== Equus caballus SERPINH1, Serpin H1 ==

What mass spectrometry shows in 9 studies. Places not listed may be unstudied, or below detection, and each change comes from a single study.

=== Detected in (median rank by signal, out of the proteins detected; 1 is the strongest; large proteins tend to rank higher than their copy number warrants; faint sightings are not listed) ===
- myofibroblasts — no. 54 of 3200 (1 study)
- dental pulp — no. 110 of 880 (1 study)
- endometrium — no. 260 of 2000 (1 study)
- common digital extensor tendon — no. 760 of 3800 (1 study)
- articular cartilage — no. 710 of 3000 (1 study)
- superficial digital flexor tendon — no. 1200 of 4600 (1 study)
- deep digital flexor tendon — no. 1200 of 3900 (1 study)
- right ventricle — no. 1600 of 4600 (1 study)
- left ventricle — no. 1500 of 3600 (2 studies, 1400 to 1600)
- right atrium — no. 1700 of 3900 (2 studies, 1600 to 1800)
- left atrium — no. 1700 of 3100 (3 studies, 1100 to 1700)

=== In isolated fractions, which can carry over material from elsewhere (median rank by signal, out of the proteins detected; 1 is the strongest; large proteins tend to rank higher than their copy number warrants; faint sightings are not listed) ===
- endometrial mesenchymal stem cells, culture medium — no. 15 of 230 (1 study)
- superficial digital flexor tendon, fascicles — no. 20 of 230 (1 study)
- co-culture, culture medium — no. 43 of 600 (1 study)
- myofibroblasts, culture medium — no. 46 of 610 (1 study)
- superficial digital flexor tendon, interfascicular matrix — no. 65 of 370 (1 study)

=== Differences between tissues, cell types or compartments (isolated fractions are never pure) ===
- Equus caballus | superficial digital flexor tendon vs common digital extensor tendon | 1.7× lower (n=19)